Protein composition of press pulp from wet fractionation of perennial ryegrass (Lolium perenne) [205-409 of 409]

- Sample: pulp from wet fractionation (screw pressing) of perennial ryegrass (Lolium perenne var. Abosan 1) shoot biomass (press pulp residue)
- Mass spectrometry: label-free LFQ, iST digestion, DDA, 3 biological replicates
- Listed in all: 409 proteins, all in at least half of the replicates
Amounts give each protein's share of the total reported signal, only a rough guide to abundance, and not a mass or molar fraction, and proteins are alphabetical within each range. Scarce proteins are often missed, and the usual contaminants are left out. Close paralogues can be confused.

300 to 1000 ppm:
Glucose-1-phosphate adenylyltransferase (A0A0Q3FDL3); lactoylglutathione lyase (A0A0Q3HLX8); Pyruvate, phosphate dikinase (A0A0Q3J0Y5); phosphoenolpyruvate carboxylase (A0A0Q3JKL5); Rhodanese domain-containing protein (BRADI_2g57590v3); 50S ribosomal protein L27, chloroplastic (BRADI_2g59210v3); Serine hydroxymethyltransferase (BRADI_4g19470v3); cinnamyl-alcohol dehydrogenase (CAD4) from Lolium perenne; Ferritin (H6BDD2) from Lolium perenne; Putative monodehydroascorbate reductase (H6BDG0) from Lolium perenne; Elongation factor 1-gamma 2 (I1GXU5); Prohibitin (I1H2B8); GTP-binding nuclear protein (I1HG62); hydroxymethylbilane synthase (I1HXN5); Ribosomal protein L22 (I1I8W0); 30S ribosomal protein S4, chloroplastic (I1IIB4); AAA+ ATPase domain-containing protein (I1IQ49); Ribosomal protein L30 ferredoxin-like fold domain-containing protein (I1J1I2); glutathione transferase (LOC100821047); NADPH-protochlorophyllide oxidoreductase (LOC100821409); Cytochrome c domain-containing protein (LOC100822260); RuBisCO large subunit-binding protein subunit alpha, chloroplastic (LOC100822991); Glutathione peroxidase (LOC100823240); Histidine kinase/HSP90-like ATPase domain-containing protein (LOC100823353); Cupin type-1 domain-containing protein (LOC100823576); GF14g protein (LOC100824144).
NAD(P)-binding domain-containing protein (LOC100824992); Uncharacterized protein (LOC100825736); Mitochondrial outer membrane protein porin 5 (LOC100826801); ribulose-phosphate 3-epimerase (LOC100826802); Glutamate decarboxylase (LOC100827187); Nucleosome assembly protein (LOC100827771); Dihydrolipoyl dehydrogenase (LOC100830109); Large ribosomal subunit protein uL6 alpha-beta domain-containing protein (LOC100831674); Band 7 domain-containing protein (LOC100832789); Aldehyde dehydrogenase domain-containing protein (LOC100833155); phosphoglycerate mutase (2,3-diphosphoglycerate-independent) (LOC100835392); V-type proton ATPase subunit a (LOC100835973); Cytochrome b5 heme-binding domain-containing protein (LOC100836128); UDP-arabinopyranose mutase (LOC100836426); Elongation factor Ts, mitochondrial (LOC100836461); Peptidase M16C associated domain-containing protein (LOC100836872); Peroxidase (LOC100837890); lactoylglutathione lyase (LOC100838011); lactoylglutathione lyase (LOC100839089); Glucose-1-phosphate adenylyltransferase (LOC100839765); ATP synthase F1 complex delta/epsilon subunit N-terminal domain-containing protein (LOC100839796); Uncharacterized protein (LOC100840403); glutathione transferase (LOC100841218); Clathrin heavy chain (LOC100841671); Uncharacterized protein (LOC100843308); Large ribosomal subunit protein uL4 C-terminal domain-containing protein (LOC100845116).
Large ribosomal subunit protein bL9c (LOC100845905); Glutaredoxin-dependent peroxiredoxin (LOC100845975); Tubulin alpha chain (LOC100846768); Ferredoxin--nitrite reductase, chloroplastic (NIR) from Lolium perenne; Germin-like protein (oxo3) from Lolium perenne; Phosphoinositide phospholipase C (PI-PLC2); Shoot1 protein (SHOOT1).

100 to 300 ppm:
Peroxidase (A0A0Q3HE50); 40S ribosomal protein S7 (A0A0Q3I7N4); 2-oxoglutarate dehydrogenase, mitochondrial (A0A0Q3I867); magnesium-protoporphyrin IX monomethyl ester (oxidative) cyclase (A0A0Q3MHM8); Phospho-2-dehydro-3-deoxyheptonate aldolase (A0A0Q3NDI1); Uncharacterized protein (A0A0Q3P104); Malic enzyme (A0A2K2DEW1); aldehyde dehydrogenase (NAD(+)) (ALDH7) from Lolium perenne; Endopeptidase Clp (BRADI_1g05743v3); PspA/IM30 family protein (BRADI_1g18320v3); Asparagine--tRNA ligase (BRADI_1g27450v3); Zeta-carotene desaturase (BRADI_1g54390v3).
NAD(P)H dehydrogenase (quinone) (BRADI_2g20710v3); Nucleoid-associated protein (BRADI_3g06010v3); Thioredoxin domain-containing protein (BRADI_3g30080v3); Large ribosomal subunit protein uL29c (BRADI_3g58780v3); Translation elongation factor P/YeiP central domain-containing protein (BRADI_4g25740v3); Thioredoxin domain-containing protein (BRADI_5g26060v3); cinnamyl-alcohol dehydrogenase (CAD1) from Lolium perenne; Cytochrome c oxidase subunit 1 (cox1) from Lolium perenne; GF14b protein (GF14b); Putative dehydroascorbate reductase (H6BDN5) from Lolium perenne; 2-oxoadipate dioxygenase/decarboxylase (H6WQD0) from Lolium perenne; Succinate dehydrogenase [ubiquinone] flavoprotein subunit, mitochondrial (I1GMR9).
Glutamate decarboxylase (I1GNX4); Actin (I1GNZ0); Uncharacterized protein (I1GTZ4); Aspartate aminotransferase (I1GY46); ADP-ribosylation factor (I1H2L0); methylmalonate-semialdehyde dehydrogenase (CoA acylating) (I1H2X6); Ras-related protein Rab7 (I1HHK7); Succinate dehydrogenase [ubiquinone] iron-sulfur subunit, mitochondrial (I1I0K6); Thylakoid membrane protein slr0575 (I1I383); Serine carboxypeptidase S28 family protein (I1I5B9); Histidine kinase/HSP90-like ATPase domain-containing protein (I1I838); Pyruvate dehydrogenase E1 component subunit beta (I1I8Z9).
Plectin/eS10 N-terminal domain-containing protein (I1I9J3); 40S ribosomal protein S8 (I1I9Q9); inorganic diphosphatase (I1ID04); Proteasome subunit alpha type (I1IKE1); Carboxypeptidase (I1ITB7); Uncharacterized protein (LOC100820900); Citrate synthase (LOC100821411); NAC-A/B domain-containing protein (LOC100821920); GrpE protein homolog (LOC100822460); Uroporphyrinogen decarboxylase (LOC100822473); Phosphotransferase (LOC100823060); RNA helicase (LOC100823441).
PDZ domain-containing protein (LOC100824173); peptide-methionine (S)-S-oxide reductase (LOC100824310); Pyruvate kinase (LOC100824548); Aspartate aminotransferase (LOC100824909); Uncharacterized protein (LOC100824938); Protein kinase domain-containing protein (LOC100825917); Phospholipase D (LOC100826235); NAD(P)-binding domain-containing protein (LOC100826457); KOW domain-containing protein (LOC100826639); AB hydrolase-1 domain-containing protein (LOC100826721); Polyadenylate-binding protein (LOC100827201); Proteasome subunit beta (LOC100827540).
40S ribosomal protein S18 (LOC100828019); Glucose-6-phosphate isomerase (LOC100828035); Sucrose-phosphate synthase (LOC100828234); isopentenyl-diphosphate Delta-isomerase (LOC100828970); ATP citrate synthase (LOC100829187); 20 kDa chaperonin, chloroplastic (LOC100829435); NADH-cytochrome b5 reductase (LOC100829805); Pectinesterase (LOC100831935); coproporphyrinogen oxidase (LOC100832294); Thylakoid lumenal protein TL20.3, chloroplastic (LOC100832459); CSC1-like protein ERD4 (LOC100832580); peptidylprolyl isomerase (LOC100833134).
ATP synthase subunit gamma, mitochondrial (LOC100834028); Enoyl reductase (ER) domain-containing protein (LOC100834423); Glutathione reductase (LOC100834653); Bacterial surface antigen (D15) domain-containing protein (LOC100834839); PsbP C-terminal domain-containing protein (LOC100835059); 50S ribosomal protein L3, chloroplastic (LOC100835651); PH domain-containing protein (LOC100835762); 6-phosphogluconate dehydrogenase, decarboxylating (LOC100836182); CobW C-terminal domain-containing protein (LOC100836558); Isopropylmalate dehydrogenase-like domain-containing protein (LOC100836887); Alanine--tRNA ligase (LOC100837273); Large ribosomal subunit protein uL5c (LOC100837519).
Mitochondrial ATP synthase (LOC100838105); Uncharacterized protein (LOC100838248); EF-hand domain-containing protein (LOC100838274); protein disulfide-isomerase (LOC100838474); PDZ domain-containing protein (LOC100838681); Adenosine kinase (LOC100838929); Phenylalanine ammonia-lyase (LOC100839236); EF-hand domain-containing protein (LOC100840235); UDP-glucose 6-dehydrogenase (LOC100841376); Protein RETICULATA-RELATED 4, chloroplastic (LOC100842132); Aconitate hydratase (LOC100842898); Proteasome subunit alpha type (LOC100843181).
Uncharacterized protein (LOC100843490); Chlorophyll a-b binding protein, chloroplastic (LOC100843944); dihydropyrimidine dehydrogenase (NADP(+)) (LOC100844077); Xylose isomerase (LOC100844241); NADH dehydrogenase [ubiquinone] iron-sulfur protein 1, mitochondrial (LOC100844331); Dienelactone hydrolase domain-containing protein (LOC100844573); Glutathione hydrolase (LOC100844645); PsbP C-terminal domain-containing protein (LOC100845273); phosphoenolpyruvate carboxylase (LOC100845336); NmrA-like domain-containing protein (LOC100845415); Large ribosomal subunit protein uL4c (LOC100845528); AIG1-type G domain-containing protein (LOC100845797).
GF14f protein (LOC100846146); Plastid lipid-associated protein/fibrillin conserved domain-containing protein (LOC100846344); Elongation factor 1-alpha (LOC104581282); NAD(P)H dehydrogenase subunit H (nad7) from Lolium perenne; Pyrroline-5-carboxylate reductase (P5CR) from Lolium perenne; Fructan 6-fructosyltransferase (Q05G11) from Lolium perenne; Small ribosomal subunit protein uS2c (rps2) from Lolium perenne; Small ribosomal subunit protein uS3c (rps3) from Lolium perenne; Small ribosomal subunit protein uS4c (rps4) from Lolium perenne; Small ribosomal subunit protein uS7cz/uS7cy (rps7-A) from Lolium perenne; Small ribosomal subunit protein uS8c (rps8) from Lolium perenne; V-type proton ATPase subunit C (VatpC).

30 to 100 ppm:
Malate dehydrogenase (A0A0Q3HC43); Protein translocase subunit SecA (A0A2K2D841); Uncharacterized protein (BRADI_2g05970v3); sulfate adenylyltransferase (BRADI_5g01950v3); Zeaxanthin epoxidase (H6BDI0) from Lolium perenne; Phosphoenolpyruvate carboxylase (H6BDP7) from Lolium perenne; LL-diaminopimelate aminotransferase (I1GSD1); CBM20 domain-containing protein (I1HLG1); Carboxypeptidase (I1HWA5); argininosuccinate synthase (I1IGI1); Alpha-mannosidase (I1ILG4); Large ribosomal subunit protein eL14 domain-containing protein (I1IZM4); adenylate kinase (LOC100822074); UDP-glucuronate decarboxylase (LOC100825240); L-ascorbate oxidase (LOC100827042); 6,7-dimethyl-8-ribityllumazine synthase (LOC100829053); 2-C-methyl-D-erythritol 4-phosphate cytidylyltransferase (LOC100829889); hydroperoxide dehydratase (LOC100831133); AB hydrolase-1 domain-containing protein (LOC100835010); Protein kinase domain-containing protein (LOC100835884); Protein kinase domain-containing protein (LOC100839499); Eukaryotic translation initiation factor 3 subunit I (LOC100841470); oligopeptidase A (LOC100843578); Malic enzyme (LOC100844092); Nascent polypeptide-associated complex subunit beta (LOC100846627); Methylenetetrahydrofolate reductase (LOC100846793).